Title: Cavia porcellus ATP1B2 Sodium/potassium-transporting ATPase subunit beta

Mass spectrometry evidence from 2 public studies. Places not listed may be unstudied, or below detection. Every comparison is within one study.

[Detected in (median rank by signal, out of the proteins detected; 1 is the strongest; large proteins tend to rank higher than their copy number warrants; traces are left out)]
retina | no. 840 of 6600 (1 study)
cochlea | no. 820 of 1300 (1 study)
sclera | no. 3100 of 6100 (1 study)